## GLYMA_11G095100, (1->3)-beta-glucan endohydrolase in Glycine max [I1LIL5]

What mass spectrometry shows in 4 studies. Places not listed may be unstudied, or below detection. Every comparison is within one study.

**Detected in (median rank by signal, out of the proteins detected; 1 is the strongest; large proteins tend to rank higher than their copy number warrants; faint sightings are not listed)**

leaf  rank 910 of 7200 (1 study)
tofu  rank 430 of 1300 (1 study)
root  rank 1300 of 5500 (1 study)
miso (microbial community with Glycine max)  rank 810 of 1200 (1 study)

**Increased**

first trifoliate leaves of soybean (Williams 82) seedlings grown hydroponically | low phosphate vs high phosphate | 13-fold (n=3)